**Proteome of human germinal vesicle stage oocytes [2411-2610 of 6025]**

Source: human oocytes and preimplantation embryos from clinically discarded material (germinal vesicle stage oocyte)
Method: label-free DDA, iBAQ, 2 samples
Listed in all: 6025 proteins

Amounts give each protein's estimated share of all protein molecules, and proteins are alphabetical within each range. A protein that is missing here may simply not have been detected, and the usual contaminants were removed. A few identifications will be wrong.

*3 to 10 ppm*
{"symbol": "AACS", "protein id": "Q86V21", "name": "Acetoacetyl-CoA synthetase"}
{"symbol": "AASS", "protein id": "Q9UDR5", "name": "Alpha-aminoadipic semialdehyde synthase, mitochondrial"}
{"symbol": "ABHD11", "protein id": "Q8NFV4", "name": "sn-1-specific diacylglycerol lipase ABHD11"}
{"symbol": "ACOT8", "protein id": "O14734", "name": "Acyl-coenzyme A thioesterase 8"}
{"symbol": "ACOX3", "protein id": "O15254", "name": "Peroxisomal acyl-coenzyme A oxidase 3"}
{"symbol": "ACTMAP", "protein id": "Q5BKX5", "name": "Actin maturation protease"}
{"symbol": "ACVR1", "protein id": "Q04771", "name": "Activin receptor type-1"}
{"symbol": "AHCYL2", "protein id": "Q96HN2", "name": "Adenosylhomocysteinase 3"}
{"symbol": "AKAP10", "protein id": "O43572", "name": "A-kinase anchor protein 10, mitochondrial"}
{"symbol": "AKTIP", "protein id": "Q9H8T0", "name": "AKT-interacting protein"}
{"symbol": "ALCAM", "protein id": "Q13740", "name": "CD166 antigen"}
{"symbol": "ALDH2", "protein id": "P05091", "name": "Aldehyde dehydrogenase, mitochondrial"}
{"symbol": "ALG13", "protein id": "Q9NP73", "name": "UDP-N-acetylglucosamine transferase subunit ALG13"}
{"symbol": "ANXA2/ANXA2P2", "protein id": "P07355", "name": "Annexin A2"}
{"symbol": "APLP2", "protein id": "Q06481", "name": "Amyloid beta precursor like protein 2"}
{"symbol": "ARG1", "protein id": "P05089", "name": "Arginase-1"}
{"symbol": "ARIH1", "protein id": "Q9Y4X5", "name": "E3 ubiquitin-protein ligase ARIH1"}
{"symbol": "ARL14EP", "protein id": "Q8N8R7", "name": "ARL14 effector protein"}
{"symbol": "ARMC6", "protein id": "Q6NXE6", "name": "Armadillo repeat-containing protein 6"}
{"symbol": "ARMCX1", "protein id": "Q9P291", "name": "Armadillo repeat-containing X-linked protein 1"}
{"symbol": "ATG16L1", "protein id": "Q676U5", "name": "Autophagy-related protein 16-1"}
{"symbol": "ATG4B", "protein id": "Q9Y4P1", "name": "Cysteine protease ATG4B"}
{"symbol": "AURKB", "protein id": "Q96GD4", "name": "Aurora kinase B"}
{"symbol": "BCKDHB", "protein id": "P21953", "name": "2-oxoisovalerate dehydrogenase subunit beta, mitochondrial"}
{"symbol": "BCL2L13", "protein id": "Q9BXK5", "name": "Bcl-2-like protein 13"}
{"symbol": "BIN1", "protein id": "O00499", "name": "Myc box-dependent-interacting protein 1"}
{"symbol": "BOD1", "protein id": "Q96IK1", "name": "Biorientation of chromosomes in cell division protein 1"}
{"symbol": "BSCL2", "protein id": "Q96G97", "name": "Seipin"}
{"symbol": "C7orf25", "protein id": "Q9BPX7", "name": "UPF0415 protein C7orf25"}
{"symbol": "C9orf40", "protein id": "Q8IXQ3", "name": "Uncharacterized protein C9orf40"}
{"symbol": "CACNA2D2", "protein id": "Q9NY47", "name": "Voltage-dependent calcium channel subunit alpha-2/delta-2"}
{"symbol": "CAST", "protein id": "P20810", "name": "Calpastatin"}
{"symbol": "CBX5", "protein id": "P45973", "name": "Chromobox protein homolog 5"}
{"symbol": "CCDC47", "protein id": "Q96A33", "name": "PAT complex subunit CCDC47"}
{"symbol": "CCDC86", "protein id": "Q9H6F5", "name": "Coiled-coil domain-containing protein 86"}
{"symbol": "CDC16", "protein id": "Q13042", "name": "Cell division cycle protein 16 homolog"}
{"symbol": "CDC23", "protein id": "Q9UJX2", "name": "Cell division cycle protein 23 homolog"}
{"symbol": "CNOT1", "protein id": "A5YKK6", "name": "CCR4-NOT transcription complex subunit 1"}
{"symbol": "CPVL", "protein id": "Q9H3G5", "name": "Probable serine carboxypeptidase CPVL"}
{"symbol": "CRYZL1", "protein id": "O95825", "name": "Quinone oxidoreductase-like protein 1"}
{"symbol": "CSNK2B", "protein id": "P67870", "name": "Casein kinase II subunit beta"}
{"symbol": "CYLD", "protein id": "Q9NQC7", "name": "Ubiquitin carboxyl-terminal hydrolase CYLD"}
{"symbol": "DAGLB", "protein id": "Q8NCG7", "name": "Diacylglycerol lipase-beta"}
{"symbol": "DARS2", "protein id": "Q6PI48", "name": "Aspartate--tRNA ligase, mitochondrial"}
{"symbol": "DBN1", "protein id": "Q16643", "name": "Drebrin"}
{"symbol": "DCAKD", "protein id": "Q8WVC6", "name": "Dephospho-CoA kinase domain-containing protein"}
{"symbol": "DCUN1D3", "protein id": "Q8IWE4", "name": "DCN1-like protein 3"}
{"symbol": "DDHD1", "protein id": "Q8NEL9", "name": "Phospholipase DDHD1"}
{"symbol": "DDX20", "protein id": "Q9UHI6", "name": "Probable ATP-dependent RNA helicase DDX20"}
{"symbol": "DDX51", "protein id": "Q8N8A6", "name": "ATP-dependent RNA helicase DDX51"}
{"symbol": "DENND10/DENND10P1", "protein id": "Q8TCE6", "name": "DENN domain-containing protein 10"}
{"symbol": "DNAAF10", "protein id": "Q96MX6", "name": "Dynein axonemal assembly factor 10"}
{"symbol": "DYNC2I2", "protein id": "Q96EX3", "name": "Cytoplasmic dynein 2 intermediate chain 2"}
{"symbol": "EIF3A", "protein id": "Q14152", "name": "Eukaryotic translation initiation factor 3 subunit A"}
{"symbol": "EIF4H", "protein id": "Q15056", "name": "Eukaryotic translation initiation factor 4H"}
{"symbol": "EMC2", "protein id": "Q15006", "name": "ER membrane protein complex subunit 2"}
{"symbol": "EMC3", "protein id": "Q9P0I2", "name": "ER membrane protein complex subunit 3"}
{"symbol": "EMC8", "protein id": "O43402", "name": "ER membrane protein complex subunit 8"}
{"symbol": "EPB41L3", "protein id": "Q9Y2J2", "name": "Band 4.1-like protein 3"}
{"symbol": "ERBB2", "protein id": "P04626", "name": "Receptor tyrosine-protein kinase erbB-2"}
{"symbol": "ERLIN1", "protein id": "O75477", "name": "Erlin-1"}
{"symbol": "EXOSC2", "protein id": "Q13868", "name": "Exosome complex component RRP4"}
{"symbol": "FAHD1", "protein id": "Q6P587", "name": "Oxaloacetate tautomerase FAHD1, mitochondrial"}
{"symbol": "FAM32A", "protein id": "Q9Y421", "name": "Protein FAM32A"}
{"symbol": "FARS2", "protein id": "O95363", "name": "Phenylalanine--tRNA ligase, mitochondrial"}
{"symbol": "FBLN1", "protein id": "P23142", "name": "Fibulin-1"}
{"symbol": "FEN1", "protein id": "P39748", "name": "Flap endonuclease 1"}
{"symbol": "FUNDC1", "protein id": "Q8IVP5", "name": "FUN14 domain-containing protein 1"}
{"symbol": "GALNT3", "protein id": "Q14435", "name": "Polypeptide N-acetylgalactosaminyltransferase 3"}
{"symbol": "GCC1", "protein id": "Q96CN9", "name": "GRIP and coiled-coil domain-containing protein 1"}
{"symbol": "GEMIN5", "protein id": "Q8TEQ6", "name": "Gem-associated protein 5"}
{"symbol": "GIGYF2", "protein id": "Q6Y7W6", "name": "GRB10-interacting GYF protein 2"}
{"symbol": "GIPC2", "protein id": "Q8TF65", "name": "PDZ domain-containing protein GIPC2"}
{"symbol": "GLS", "protein id": "O94925", "name": "Glutaminase kidney isoform, mitochondrial"}
{"symbol": "GNA12", "protein id": "Q03113", "name": "Guanine nucleotide-binding protein subunit alpha-12"}
{"symbol": "GNAI3", "protein id": "P08754", "name": "Guanine nucleotide-binding protein G(i) subunit alpha-3"}
{"symbol": "GORASP2", "protein id": "Q9H8Y8", "name": "Golgi reassembly-stacking protein 2"}
{"symbol": "GPX4", "protein id": "P36969", "name": "Phospholipid hydroperoxide glutathione peroxidase GPX4"}
{"symbol": "GRB10", "protein id": "Q13322", "name": "Growth factor receptor-bound protein 10"}
{"symbol": "GRHL2", "protein id": "Q6ISB3", "name": "Grainyhead-like protein 2 homolog"}
{"symbol": "H1-10", "protein id": "Q92522", "name": "Histone H1.10"}
{"symbol": "HSD17B8", "protein id": "Q92506", "name": "(3R)-3-hydroxyacyl-CoA dehydrogenase"}
{"symbol": "HSPA12A", "protein id": "O43301", "name": "Heat shock 70 kDa protein 12A"}
{"symbol": "HSPBAP1", "protein id": "Q96EW2", "name": "HSPB1-associated protein 1"}
{"symbol": "IBA57", "protein id": "Q5T440", "name": "Iron-sulfur cluster assembly factor IBA57, mitochondrial"}
{"symbol": "IFT74", "protein id": "Q96LB3", "name": "Intraflagellar transport protein 74 homolog"}
{"symbol": "INO80D", "protein id": "Q53TQ3", "name": "INO80 complex subunit D"}
{"symbol": "ITGA6", "protein id": "P23229", "name": "Integrin alpha-6"}
{"symbol": "ITGB1BP1", "protein id": "O14713", "name": "Integrin beta-1-binding protein 1"}
{"symbol": "JMJD1C", "protein id": "Q15652", "name": "Probable JmjC domain-containing histone demethylation protein 2C"}
{"symbol": "KCMF1", "protein id": "Q9P0J7", "name": "E3 ubiquitin-protein ligase KCMF1"}
{"symbol": "KCTD15", "protein id": "Q96SI1", "name": "BTB/POZ domain-containing protein KCTD15"}
{"symbol": "KIF7", "protein id": "Q2M1P5", "name": "Kinesin-like protein KIF7"}
{"symbol": "KYAT3", "protein id": "Q6YP21", "name": "Kynurenine--oxoglutarate transaminase 3"}
{"symbol": "LCMT2", "protein id": "O60294", "name": "tRNA wybutosine-synthesizing protein 4"}
{"symbol": "LDHD", "protein id": "Q86WU2", "name": "Probable D-lactate dehydrogenase, mitochondrial"}
{"symbol": "LIN9", "protein id": "Q5TKA1", "name": "Protein lin-9 homolog"}
{"symbol": "LMNA", "protein id": "P02545", "name": "Prelamin-A/C"}
{"symbol": "LRATD2", "protein id": "Q96KN1", "name": "Protein LRATD2"}
{"symbol": "LRRN1", "protein id": "Q6UXK5", "name": "Leucine-rich repeat neuronal protein 1"}
{"symbol": "LSR", "protein id": "Q86X29", "name": "Lipolysis-stimulated lipoprotein receptor"}
{"symbol": "MAGT1", "protein id": "Q9H0U3", "name": "Dolichyl-diphosphooligosaccharide--protein glycosyltransferase subunit MAGT1"}
{"symbol": "MAN1B1", "protein id": "Q9UKM7", "name": "Endoplasmic reticulum mannosyl-oligosaccharide 1,2-alpha-mannosidase"}
{"symbol": "MAPK3", "protein id": "P27361", "name": "Mitogen-activated protein kinase 3"}
{"symbol": "MCTS1", "protein id": "Q9ULC4", "name": "Malignant T-cell-amplified sequence 1"}
{"symbol": "MED10", "protein id": "Q9BTT4", "name": "Mediator of RNA polymerase II transcription subunit 10"}
{"symbol": "MFGE8", "protein id": "Q08431", "name": "Lactadherin"}
{"symbol": "MICALL1", "protein id": "Q8N3F8", "name": "MICAL-like protein 1"}
{"symbol": "MIPEP", "protein id": "Q99797", "name": "Mitochondrial intermediate peptidase"}
{"symbol": "MOB4", "protein id": "Q9Y3A3", "name": "MOB-like protein phocein"}
{"symbol": "MOCS2", "protein id": "O96007", "name": "Molybdopterin synthase catalytic subunit"}
{"symbol": "MOGS", "protein id": "Q13724", "name": "Mannosyl-oligosaccharide glucosidase"}
{"symbol": "MRM3", "protein id": "Q9HC36", "name": "rRNA methyltransferase 3, mitochondrial"}
{"symbol": "MRPL2", "protein id": "Q5T653", "name": "Large ribosomal subunit protein uL2m"}
{"symbol": "MRPS23", "protein id": "Q9Y3D9", "name": "Small ribosomal subunit protein mS23"}
{"symbol": "MSH3", "protein id": "P20585", "name": "DNA mismatch repair protein Msh3"}
{"symbol": "MTERF1", "protein id": "Q99551", "name": "Transcription termination factor 1, mitochondrial"}
{"symbol": "MTFP1", "protein id": "Q9UDX5", "name": "Mitochondrial fission process protein 1"}
{"symbol": "MTHFD2", "protein id": "P13995", "name": "Bifunctional methylenetetrahydrofolate dehydrogenase/cyclohydrolase, mitochondrial"}
{"symbol": "NAB2", "protein id": "Q15742", "name": "NGFI-A-binding protein 2"}
{"symbol": "NARS2", "protein id": "Q96I59", "name": "Asparaginyl-tRNA synthetase"}
{"symbol": "NAT14", "protein id": "Q8WUY8", "name": "Probable N-acetyltransferase 14"}
{"symbol": "NDUFB1", "protein id": "O75438", "name": "NADH dehydrogenase [ubiquinone] 1 beta subcomplex subunit 1"}
{"symbol": "NDUFB8", "protein id": "O95169", "name": "NADH dehydrogenase [ubiquinone] 1 beta subcomplex subunit 8, mitochondrial"}
{"symbol": "NMNAT1", "protein id": "Q9HAN9", "name": "Nicotinamide/nicotinic acid mononucleotide adenylyltransferase 1"}
{"symbol": "NUBP2", "protein id": "Q9Y5Y2", "name": "Cytosolic Fe-S cluster assembly factor NUBP2"}
{"symbol": "NUDT1", "protein id": "P36639", "name": "Oxidized purine nucleoside triphosphate hydrolase"}
{"symbol": "NUMA1", "protein id": "Q14980", "name": "Nuclear mitotic apparatus protein 1"}
{"symbol": "NUP93", "protein id": "Q8N1F7", "name": "Nuclear pore complex protein Nup93"}
{"symbol": "PALM3", "protein id": "A6NDB9", "name": "Paralemmin-3"}
{"symbol": "PCDH11X/PCDH11Y", "protein id": "Q9BZA7", "name": "Protocadherin-11 X-linked"}
{"symbol": "PELI1", "protein id": "Q96FA3", "name": "E3 ubiquitin-protein ligase pellino homolog 1"}
{"symbol": "PER1", "protein id": "O15534", "name": "Period circadian protein homolog 1"}
{"symbol": "PLA2G3", "protein id": "Q9NZ20", "name": "Group 3 secretory phospholipase A2"}
{"symbol": "PLEKHA2", "protein id": "Q9HB19", "name": "Pleckstrin homology domain-containing family A member 2"}
{"symbol": "PLK1", "protein id": "P53350", "name": "Serine/threonine-protein kinase PLK1"}
{"symbol": "PNISR", "protein id": "Q8TF01", "name": "Arginine/serine-rich protein PNISR"}
{"symbol": "POLE3", "protein id": "Q9NRF9", "name": "DNA polymerase epsilon subunit 3"}
{"symbol": "POLR1E", "protein id": "Q9GZS1", "name": "DNA-directed RNA polymerase I subunit RPA49"}
{"symbol": "PPP2R5D", "protein id": "Q14738", "name": "Serine/threonine-protein phosphatase 2A 56 kDa regulatory subunit delta isoform"}
{"symbol": "PPP3R1", "protein id": "P63098", "name": "Calcineurin subunit B type 1"}
{"symbol": "PPP6C", "protein id": "O00743", "name": "Serine/threonine-protein phosphatase 6 catalytic subunit"}
{"symbol": "PPP6R1", "protein id": "Q9UPN7", "name": "Serine/threonine-protein phosphatase 6 regulatory subunit 1"}
{"symbol": "PRKCQ", "protein id": "Q04759", "name": "Protein kinase C theta type"}
{"symbol": "PRPF39", "protein id": "Q86UA1", "name": "Pre-mRNA-processing factor 39"}
{"symbol": "PWP1", "protein id": "Q13610", "name": "Periodic tryptophan protein 1 homolog"}
{"symbol": "RABL6", "protein id": "Q3YEC7", "name": "Rab-like protein 6"}
{"symbol": "RADX", "protein id": "Q6NSI4", "name": "RPA-related protein RADX"}
{"symbol": "RCC1", "protein id": "P18754", "name": "Regulator of chromosome condensation"}
{"symbol": "REPS1", "protein id": "Q96D71", "name": "RalBP1-associated Eps domain-containing protein 1"}
{"symbol": "RHOT1", "protein id": "Q8IXI2", "name": "Mitochondrial Rho GTPase 1"}
{"symbol": "RSU1", "protein id": "Q15404", "name": "Ras suppressor protein 1"}
{"symbol": "RUFY1", "protein id": "Q96T51", "name": "RUN and FYVE domain-containing protein 1"}
{"symbol": "SDCCAG8", "protein id": "Q86SQ7", "name": "Serologically defined colon cancer antigen 8"}
{"symbol": "SDHAF2", "protein id": "Q9NX18", "name": "Succinate dehydrogenase assembly factor 2, mitochondrial"}
{"symbol": "SEC23B", "protein id": "Q15437", "name": "Protein transport protein Sec23B"}
{"symbol": "SENP6", "protein id": "Q9GZR1", "name": "Sentrin-specific protease 6"}
{"symbol": "SEPTIN8", "protein id": "Q92599", "name": "Septin-8"}
{"symbol": "SF3B2", "protein id": "Q13435", "name": "Splicing factor 3B subunit 2"}
{"symbol": "SF3B3", "protein id": "Q15393", "name": "Splicing factor 3B subunit 3"}
{"symbol": "SGTA", "protein id": "O43765", "name": "Small glutamine-rich tetratricopeptide repeat-containing protein alpha"}
{"symbol": "SHFL", "protein id": "Q9NUL5", "name": "Shiftless antiviral inhibitor of ribosomal frameshifting protein"}
{"symbol": "SKA1", "protein id": "Q96BD8", "name": "SKA complex subunit 1"}
{"symbol": "SLC7A5", "protein id": "Q01650", "name": "Large neutral amino acids transporter small subunit 1"}
{"symbol": "SNRPB", "protein id": "P14678", "name": "Small nuclear ribonucleoprotein-associated proteins B and B'"}
{"symbol": "SNRPC", "protein id": "P09234", "name": "U1 small nuclear ribonucleoprotein C"}
{"symbol": "SPATA20", "protein id": "Q8TB22", "name": "Spermatogenesis-associated protein 20"}
{"symbol": "SRP19", "protein id": "P09132", "name": "Signal recognition particle 19 kDa protein"}
{"symbol": "SUGP2", "protein id": "Q8IX01", "name": "SURP and G-patch domain-containing protein 2"}
{"symbol": "SUPT6H", "protein id": "Q7KZ85", "name": "Transcription elongation factor SPT6"}
{"symbol": "SVIL", "protein id": "O95425", "name": "Supervillin"}
{"symbol": "SYNE1", "protein id": "Q8NF91", "name": "Nesprin-1"}
{"symbol": "TAF5", "protein id": "Q15542", "name": "Transcription initiation factor TFIID subunit 5"}
{"symbol": "TAF8", "protein id": "Q7Z7C8", "name": "Transcription initiation factor TFIID subunit 8"}
{"symbol": "TBC1D16", "protein id": "Q8TBP0", "name": "TBC1 domain family member 16"}
{"symbol": "TEX10", "protein id": "Q9NXF1", "name": "Testis-expressed protein 10"}
{"symbol": "TLN2", "protein id": "Q9Y4G6", "name": "Talin-2"}
{"symbol": "TMEM102", "protein id": "Q8N9M5", "name": "Transmembrane protein 102"}
{"symbol": "TMEM167A", "protein id": "Q8TBQ9", "name": "Protein kish-A"}
{"symbol": "TMOD3", "protein id": "Q9NYL9", "name": "Tropomodulin-3"}
{"symbol": "TMX4", "protein id": "Q9H1E5", "name": "Thioredoxin-related transmembrane protein 4"}
{"symbol": "TOP2B", "protein id": "Q02880", "name": "DNA topoisomerase 2-beta"}
{"symbol": "TRAPPC11", "protein id": "Q7Z392", "name": "Trafficking protein particle complex subunit 11"}
{"symbol": "TRIP4", "protein id": "Q15650", "name": "Activating signal cointegrator 1"}
{"symbol": "TUBB2B", "protein id": "Q9BVA1", "name": "Tubulin beta-2B chain"}
{"symbol": "TWF1", "protein id": "Q12792", "name": "Twinfilin-1"}
{"symbol": "TYW5", "protein id": "A2RUC4", "name": "tRNA wybutosine-synthesizing protein 5"}
{"symbol": "UBA2", "protein id": "Q9UBT2", "name": "SUMO-activating enzyme subunit 2"}
{"symbol": "UBE2R2", "protein id": "Q712K3", "name": "Ubiquitin-conjugating enzyme E2 R2"}
{"symbol": "UBQLN4", "protein id": "Q9NRR5", "name": "Ubiquilin-4"}
{"symbol": "USP10", "protein id": "Q14694", "name": "Ubiquitin carboxyl-terminal hydrolase 10"}
{"symbol": "USP3", "protein id": "Q9Y6I4", "name": "Ubiquitin carboxyl-terminal hydrolase 3"}
{"symbol": "VPS36", "protein id": "Q86VN1", "name": "Vacuolar protein-sorting-associated protein 36"}
{"symbol": "WASHC5", "protein id": "Q12768", "name": "WASH complex subunit 5"}
{"symbol": "WDR19", "protein id": "Q8NEZ3", "name": "WD repeat-containing protein 19"}
{"symbol": "WDR45B", "protein id": "Q5MNZ6", "name": "WD repeat domain phosphoinositide-interacting protein 3"}
{"symbol": "XIAP", "protein id": "P98170", "name": "E3 ubiquitin-protein ligase XIAP"}
{"symbol": "ZFAND1", "protein id": "Q8TCF1", "name": "AN1-type zinc finger protein 1"}
{"symbol": "ZIC3", "protein id": "O60481", "name": "Zinc finger protein ZIC 3"}
{"symbol": "ZNF689", "protein id": "Q96CS4", "name": "Zinc finger protein 689"}